## Oryza sativa Os12g0409000 (Serine hydroxymethyltransferase)

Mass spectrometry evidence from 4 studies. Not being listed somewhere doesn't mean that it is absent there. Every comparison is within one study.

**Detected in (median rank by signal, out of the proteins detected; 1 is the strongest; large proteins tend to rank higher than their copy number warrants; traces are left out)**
  seedling | rank 1400 of 4200 (1 study)
  leaf | rank 3200 of 8900 (2 studies, 1200 to 5200)

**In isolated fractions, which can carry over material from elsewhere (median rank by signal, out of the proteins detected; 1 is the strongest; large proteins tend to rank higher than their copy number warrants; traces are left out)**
  mature grain, starch granules | rank 290 of 1200 (1 study)